wecF, TDP-N-acetylfucosamine:lipid II N-acetylfucosaminyltransferase in Escherichia coli

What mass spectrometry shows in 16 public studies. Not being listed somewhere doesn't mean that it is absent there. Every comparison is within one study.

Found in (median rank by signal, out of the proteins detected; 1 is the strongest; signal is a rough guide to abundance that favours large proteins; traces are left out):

- cultured cells (Escherichia coli with Escherichia virus T7) [rank 1300 of 2700 (1 study)]
- cultured cells [rank 1300 of 2200 (13 studies, middle half 1100 to 1600)]
- biofilm [rank 1800 of 2500 (1 study)]

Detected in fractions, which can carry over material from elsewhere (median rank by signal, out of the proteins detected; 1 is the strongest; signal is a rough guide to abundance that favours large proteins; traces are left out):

- cultured cells, membrane vesicles, gradient fraction 2 [rank 170 of 760 (1 study)]
- cultured cells, membrane vesicles, gradient fraction 3 [rank 290 of 1600 (1 study)]
- cultured cells, membrane vesicles, gradient fraction 4 [rank 350 of 2000 (1 study)]
- cultured cells, membrane vesicles, gradient fraction 5 [rank 380 of 2000 (1 study)]
- cultured cells, membrane vesicles, gradient fraction 6 [rank 440 of 2000 (1 study)]
- cultured cells, membranes [rank 440 of 2000 (1 study)]
- cultured cells, membrane vesicles, gradient fraction 7 [rank 500 of 2000 (1 study)]
- cultured cells, membrane vesicles, gradient fraction 11 [rank 520 of 1900 (1 study)]

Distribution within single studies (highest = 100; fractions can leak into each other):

- fractions of cultured cells: membrane vesicles, gradient fraction 3 100, membrane vesicles, gradient fraction 4 98, membrane vesicles, gradient fraction 2 91, membrane vesicles, gradient fraction 5 80, down to membrane vesicles 39

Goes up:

- 5x rnpA49 amplification vs rnpA49 parent, both at 30 C — Escherichia coli K-12 MG1655 cultures — 1.6× (n=2)
- 5x rnpA49 amplification vs rnpA49 parent, both at 40 C — Escherichia coli K-12 MG1655 cultures — 1.8× (n=2)

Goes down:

- hfq deletion vs wild type — Escherichia coli K-12 MG1655 cells grown in Gutnick minimal medium and nitrogen-starved for 24 h — 1.5× (n=3)